Title: CTHT_0027920 – Peptidyl-prolyl cis-trans isomerase in Chaetomium thermophilum

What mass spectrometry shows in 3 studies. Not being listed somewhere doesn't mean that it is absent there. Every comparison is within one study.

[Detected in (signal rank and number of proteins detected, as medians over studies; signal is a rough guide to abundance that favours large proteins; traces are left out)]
  cultured cells — rank 740 of 5000 (1 study)
  mycelium — rank 790 of 3700 (1 study)

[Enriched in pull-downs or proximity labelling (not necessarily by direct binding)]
  ribosome-pellet fraction of anti-FLAG pull-downs from Chaetomium thermophilum membranes; SND3-TwinStrep/CCDC47-FLAG pull-down vs wild-type control pull-down, both in the ribosome-pellet fraction: quantified only in SND3/CCDC47 pellet (n=4)